**Escherichia coli yhbS, Uncharacterized N-acetyltransferase YhbS**

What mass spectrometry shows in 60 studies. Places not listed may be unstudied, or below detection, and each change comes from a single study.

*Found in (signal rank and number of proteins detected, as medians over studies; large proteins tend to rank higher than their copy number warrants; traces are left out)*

• cultured cells (Escherichia coli with Escherichia phage hildybeyeler) | no. 670 of 2400 (1 study)
• adhered cells | no. 510 of 1000 (1 study)
• cultured cells (Escherichia coli with Eggerthella lenta) | no. 590 of 1300 (1 study)
• cultured cells (Escherichia coli with Piromyces finnis) | no. 660 of 1600 (1 study)
• cultured cells | no. 710 of 1800 (53 studies, middle half 600 to 880)
• biofilm | no. 920 of 2100 (2 studies, 740 to 1100)
• cultured cells (Escherichia coli with Escherichia virus T7) | no. 1600 of 2700 (1 study)

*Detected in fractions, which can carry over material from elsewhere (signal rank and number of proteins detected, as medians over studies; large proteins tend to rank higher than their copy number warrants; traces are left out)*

• cultured cells, soluble high molecular weight fraction | no. 350 of 1800 (1 study)
• cultured cells, soluble fraction | no. 420 of 2100 (1 study)

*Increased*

• Escherichia coli K-12 DH5α cells grown in M9LB medium | early stationary phase vs exponential phase | 1.5-fold (n=3)
• Escherichia coli ATCC 25922 grown to early stationary phase in Mueller-Hinton broth | nitroxoline-resistant mutant M1 vs wild type | 1.5-fold (n=4)
• engineered formatotrophic Escherichia coli K4 strains | evolved K4Me1 vs K4e parental strain | 2.5-fold (n=3)
• engineered E. coli strain MX203 cultures | 0.05 mM IPTG vs no IPTG, phaB plasmid | 1.6-fold (n=3)

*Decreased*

• Escherichia coli W3110 Δrha cells carrying a rhamnose-inducible expression vector, grown in LB | periplasmic hGH production (PhoA signal peptide) vs empty vector | 5.6-fold (n=3)
• uropathogenic Escherichia coli CFT073 cells grown in MOPS glucose minimal medium | aerobic vs anaerobic growth, wild type | 2.2-fold (n=3)
• Escherichia coli K-12 MG1655 cells grown in MOPS glucose minimal medium | aerobic vs anaerobic growth, wild type | 2.6-fold (n=3)
• Escherichia coli K-12 cells growing in LB | 45 min outgrowth vs stationary phase (0 min) | 3.1-fold (n=2)
• Escherichia coli K-12 cells growing in LB | 90 min outgrowth vs stationary phase (0 min) | 4.6-fold (n=2)
• Escherichia coli K-12 MG1655 cells grown in Gutnick minimal medium and nitrogen-starved for 24 h | hfq deletion vs wild type | 1.9-fold (n=3)
• Escherichia coli K-12 MG1655 cultures | 5x rnpA49 amplification vs rnpA49 parent, both at 40 C | 1.5-fold (n=2)
• Escherichia coli ATCC 25922 cells grown in LB to early stationary phase | corramycin (0.125x MIC) vs DMSO | 1.5-fold (n=4)

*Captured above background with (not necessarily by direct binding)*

• soluble lysate of Escherichia coli on Ni-NTA columns | Resc4 pull-down vs column without bait | quantified only in Resc4 bait (n=2)